Polyadenylate-binding protein-interacting protein 2B (PAIP2B), Homo sapiens

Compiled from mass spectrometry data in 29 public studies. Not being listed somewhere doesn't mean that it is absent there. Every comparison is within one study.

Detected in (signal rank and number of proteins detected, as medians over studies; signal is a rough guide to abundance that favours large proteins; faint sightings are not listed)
  exocrine pancreas — rank 970 of 5800 (2 studies, 290 to 1700)
  cardiac organoids — rank 2800 of 6600 (1 study)
  HEK293T cells — rank 3200 of 7300 (5 studies, 2100 to 5300)
  SEM cells — rank 3900 of 8100 (1 study)
  DAOY cells — rank 3800 of 7000 (1 study)
  esophagus — rank 3700 of 6000 (1 study)
  pancreatic islets — rank 4100 of 6900 (1 study)
  induced pluripotent stem cells — rank 5000 of 7900 (3 studies, 4600 to 6500)
  hESC-derived organoids — rank 4800 of 7200 (1 study)
  embryonic stem cells — rank 6100 of 8900 (1 study)
  Merkel cell carcinoma xenograft tumor (Homo sapiens with Mus musculus) — rank 7000 of 11000 (1 study)

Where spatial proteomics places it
  cytosol, including cytoskeleton — MCF7 cells
  cytosol — HEK293 cells

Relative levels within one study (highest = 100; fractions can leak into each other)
  LCC2 cells 100, HCC70 cells 97, MCF7 cells 81, HCC1937 cells 61, down to SK-BR-3 cells 34
  T47D cells 100, HCC1419 cells 79, MCF7 cells 79, HCC1143 cells 54, down to HCC38 cells 38
  HCC1937 cells 100, HCC1599 cells 85, MDA-MB-468 cells 54, MDA-MB-453 cells 46, down to BT-549 cells 22
  MOLT-17 cells 100, MOLT-16 cells 70, SEM cells 65, CCRF-HSB-2 cells 64, down to COG-LL-394h cells 4

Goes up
  EBV infection (4 days) vs uninfected [primary B cells isolated from human peripheral blood and cultured]: 1.7-fold (n=3)
  EBV infection (7 days) vs uninfected [primary B cells isolated from human peripheral blood and cultured]: 1.4-fold (n=3)
  chronic heat stress 39 °C for 1 day vs 37 °C, wild type [human HEK293T cells]: 2.1-fold (n=3)

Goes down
  ancestral SARS-CoV-2 (3 days) vs UV-inactivated ancestral virus [human Calu-3 lung adenocarcinoma cells]: 1.4-fold (n=3)
  ancestral SARS-CoV-2 (3 days) vs not infected [human Calu-3 lung adenocarcinoma cells]: 1.5-fold (n=3)
  alpha variant SARS-CoV-2 (3 days) vs not infected [human Calu-3 lung adenocarcinoma cells]: 1.5-fold (n=3)
  alpha variant SARS-CoV-2 (7 days) vs not infected [human Calu-3 lung adenocarcinoma cells]: 1.6-fold (n=3)
  WEHI-092 (10 µM, 6 h) vs DMSO [human DLD-1 colorectal cancer cells]: 2.2-fold (n=5)
  WEHI-092 (6 h) vs DMSO [human DLD-1 colorectal adenocarcinoma cells]: 2.2-fold (n=5)
  embryoid bodies vs iPSCs [embryoid bodies differentiated from human hi12 iPSCs vs human hi12 induced pluripotent stem cells]: 2.5-fold (n=3)
  embryoid body differentiation vs undifferentiated stem cells [embryoid bodies differentiated from human HS980 embryonic stem cells vs human HS980 embryonic stem cells]: 1.6-fold (n=3)
  chronic heat stress 39 °C for 1 day vs 37 °C, Hsp90α knockout [human HEK293T cells]: 1.9-fold (n=3)
  MG132 vs DMSO in complete medium [human HEK293T cells]: 1.6-fold (n=4)
  MLN4924 vs DMSO in complete medium [human HEK293T cells]: 1.8-fold (n=4)
  MG132 vs DMSO in cysteine-free medium [human HEK293T cells]: 2.1-fold (n=4)
  MLN4924 vs DMSO in cysteine-free medium [human HEK293T cells]: 1.6-fold (n=4)
  IFN-γ (24 h) vs no IFN-γ, both with PTP4A1 siRNA [human NCI-H1944 lung adenocarcinoma cells]: 1.6-fold (n=3)
  IFN-γ (48 h) vs no IFN-γ, both with PTP4A1 siRNA [human NCI-H1944 lung adenocarcinoma cells]: 1.9-fold (n=3)

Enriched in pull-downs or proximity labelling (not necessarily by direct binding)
  APEX2-ULK1 vs APEX2 alone, both with non-targeting siRNA [APEX2 proximity-labelling streptavidin pull-downs from human HEK293 Flp-In T-REx cells]: 3.5-fold (n=3)
  APEX2-ULK1 vs APEX2 alone, both with FIP200 siRNA [APEX2 proximity-labelling streptavidin pull-downs from human HEK293 Flp-In T-REx cells]: 3.1-fold (n=3)
  APEX2-ULK1 wild type vs APEX2 alone, both tethered to mitochondria [APEX2 proximity-labelling streptavidin pull-downs from human U2OS Flp-In T-REx cells expressing mitochondria-anchored FRB-FIS1]: 4.2-fold (n=3)

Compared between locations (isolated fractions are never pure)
  nucleus vs cytosol, resting cells [Homo sapiens CD4+ T cells]: 1.9-fold lower (n=3)
  membrane/organelle fraction vs cytosol, resting cells [Homo sapiens CD4+ T cells]: 3-fold lower (n=3)
  islets vs exocrine tissue, non-pregnant [Homo sapiens]: 3.1-fold lower (n=6)